== Megf9 Multiple epidermal growth factor-like domains protein 9 in Mus musculus [Q8BH27] ==

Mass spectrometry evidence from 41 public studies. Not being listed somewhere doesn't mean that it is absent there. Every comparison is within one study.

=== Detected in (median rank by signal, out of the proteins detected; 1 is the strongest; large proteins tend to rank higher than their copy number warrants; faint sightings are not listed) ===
cerebrospinal fluid; #550 of 1900 (4 studies, 420 to 680)
cortical neurons; #3100 of 7700 (2 studies, 2500 to 3800)
prefrontal cortex; #2900 of 6200 (1 study)
cultured hippocampal neurons; #2500 of 4400 (1 study)
hippocampus; #3200 of 6000 (9 studies, middle half 2700 to 4500)
thalamus; #4000 of 8800 (1 study)
brain; #4000 of 7200 (10 studies, middle half 3700 to 4500)
sciatic nerve; #4000 of 6800 (2 studies, 3700 to 4300)
striatum; #4200 of 7200 (2 studies, 3800 to 4700)
cerebellum; #4000 of 6000 (1 study)
cerebral cortex; #4400 of 6600 (3 studies, 1700 to 4500)
retina; #5100 of 7700 (1 study)
kidney glomerulus; #5400 of 8800 (1 study)
spinal cord; #4800 of 6900 (1 study)

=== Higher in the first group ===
liver of male C57BL/6 mice | CCl4 vs olive oil control | 1.6× (n=3)

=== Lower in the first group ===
liver of male C57BL/6 mice | NPLC0393 vs no NPLC0393, both with CCl4 | 1.7× (n=3)
cultured primary mouse mast cells | IgE and IL-33 vs untreated | 2× (n=4)
cultured primary mouse mast cells | IL-4 and IL-33 vs untreated | 1.8× (n=4)
cultured primary mouse mast cells | IgE, IL-4 and IL-33 vs untreated | 2.5× (n=4)

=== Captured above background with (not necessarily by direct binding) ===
anti-HA pull-downs from immortalized mouse embryonic fibroblasts | LysoTag lysosome IP vs mock IP, wild-type VPS35 | quantified only in WT lysosome IP (n=6)